wga16, Heparin-binding protein WGA16 in Sus scrofa [A0A0A8IK66]

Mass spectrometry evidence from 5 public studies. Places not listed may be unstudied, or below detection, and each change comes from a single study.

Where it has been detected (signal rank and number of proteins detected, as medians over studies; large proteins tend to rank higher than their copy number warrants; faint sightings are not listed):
sperm — rank 21 of 1800 (1 study)
sperm — rank 78 of 1700 (1 study)

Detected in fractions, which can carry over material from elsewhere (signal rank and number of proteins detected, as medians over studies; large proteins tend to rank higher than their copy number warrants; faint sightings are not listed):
seminal plasma, extracellular vesicles — rank 72 of 1700 (3 studies, 10 to 200)